Setd1b – Histone-lysine N-methyltransferase SETD1B in Mus musculus [Q8CFT2]

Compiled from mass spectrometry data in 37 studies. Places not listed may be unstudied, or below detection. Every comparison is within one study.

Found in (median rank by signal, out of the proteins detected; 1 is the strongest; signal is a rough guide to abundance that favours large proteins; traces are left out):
* cortical GFP-negative cells: rank 1700 of 4700 (1 study)
* blood progenitor cells: rank 2700 of 8300 (1 study)
* small intestine: rank 3300 of 6900 (1 study)
* lung: rank 3400 of 6300 (5 studies, 1300 to 4200)
* lung tumor: rank 3300 of 5500 (1 study)
* CD8 T cells: rank 3700 of 6700 (2 studies, 3400 to 4000)
* naive CD4+ T cells: rank 3100 of 4500 (1 study)
* retina: rank 4000 of 7300 (1 study)
* NIH-3T3 cells: rank 3900 of 6800 (1 study)
* primary neurons: rank 4600 of 9200 (1 study)
* B cells: rank 4300 of 7200 (2 studies, 4100 to 4400)
* mini-oocytes: rank 4000 of 6000 (1 study)
* cerebral cortex: rank 4400 of 6800 (1 study)
* microglia: rank 4700 of 7400 (3 studies, 3900 to 5200)
* activated B cells: rank 4900 of 7800 (2 studies, 4800 to 5100)
* embryonic stem cells: rank 4800 of 7200 (3 studies, 4400 to 5800)
* somites: rank 5100 of 7800 (1 study)
* IMG microglial cells: rank 5300 of 8100 (1 study)
* anterior presomitic mesoderm: rank 5300 of 7800 (1 study)
* posterior presomitic mesoderm: rank 5300 of 7800 (1 study)
* spinal cord macrophages: rank 5800 of 8400 (1 study)
* testis: rank 6200 of 9500 (2 studies, 5200 to 7200)

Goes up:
* rapamycin vs no rapamycin, both with anti-IgM + anti-CD40 + IL-4 — primary B cells from mouse lymph nodes, activated in culture — 2.2x (n=3)

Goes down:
* activated vs naive — primary B cells from mouse lymph nodes — 3.1x (n=3)
* LPS and IL-4 (24 h) vs naive — CD19+ B cells sorted from lymph nodes of adult C57BL/6 mice — 1.7x (n=3)
* TLR9 ligand added vs none, in wild-type B cells stimulated with anti-IgM and anti-CD40 — splenic CD23+ B cells from mice, purified and stimulated in vitro — 1.4x (n=4)
* anti-CD40 + IL-4 (40 h) vs naive — B cells purified from lymph nodes of adult C57BL/6 mice — 2.2x (n=3)
* anti-IgM + anti-CD40 (40 h) vs naive — B cells purified from lymph nodes of adult C57BL/6 mice — 2.3x (n=3)
* anti-IgM + anti-CD40 + IL-4 (40 h) vs naive — B cells purified from lymph nodes of adult C57BL/6 mice — 6x (n=3)
* anti-IgM + IL-4 (40 h) vs naive — B cells purified from lymph nodes of adult C57BL/6 mice — 4.8x (n=3)
* CD3/CD28 stimulation for 48 h vs not stimulated, Foxk1 knockout — CD8+ T cells from wild-type mice — 2.3x (n=4)
* IL-4 vs untreated — cultured primary mouse mast cells — 2x (n=4)
* IgE and IL-4 vs untreated — cultured primary mouse mast cells — quantified only in untreated (n=4)
* IgE and IL-33 vs untreated — cultured primary mouse mast cells — 1.7x (n=4)
* IL-4 and IL-33 vs untreated — cultured primary mouse mast cells — 2.8x (n=4)
* IgE, IL-4 and IL-33 vs untreated — cultured primary mouse mast cells — 2.4x (n=4)

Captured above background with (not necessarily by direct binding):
* emGFP-RBM15 pull-down (doxycycline-induced) vs uninduced control pull-down — anti-GFP pull-downs from nuclear extracts of mouse embryonic stem cells carrying inducible emGFP-RBM15 — quantified only in RBM15 IP (n=2)

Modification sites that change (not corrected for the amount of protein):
* S1136 phosphorylation (Q8CFT2): quizartinib (24 h) vs untreated — mouse Ba/F3 cells expressing FLT3-ITD with the insertion in the juxtamembrane domain — 1.8x higher (n=4)
* S1143 phosphorylation (Q8CFT2): quizartinib (24 h) vs untreated — mouse Ba/F3 cells expressing FLT3-ITD with the insertion in the juxtamembrane domain — 1.8x higher (n=4)
* S1283 and/or S1301 phosphorylation (Q8CFT2): Ybx1 shRNA knockdown vs non-targeting shRNA — mouse Ba/F3 pro-B cells expressing JAK2 V617F — 2x higher (n=4)
* S1676 and/or S1682 phosphorylation (Q8CFT2): 4OHT induction of cRAF-ErT2 (2 h) vs non-induced, both with DMSO — Erk1-knockout, Erk2-null mouse embryonic stem cells expressing analogue-sensitive Erk2 Q103A and inducible cRAF-ErT2 — 2x lower (n=3)
* S1678 phosphorylation (Q8CFT2): chronic insulin vs untreated, both insulin-stimulated — mouse 3T3-L1 adipocytes differentiated in culture — 2.3x lower (n=4)
* S1682 phosphorylation (Q8CFT2): chronic insulin vs untreated, both insulin-stimulated — mouse 3T3-L1 adipocytes differentiated in culture — 2.3x lower (n=4)
* S977 phosphorylation (Q8CFT2): pilocarpine-induced status epilepticus vs mock treatment, both 4 h after, diazepam given to both — hippocampus of adult male C57BL/6N mice — 1.3x lower (n=4)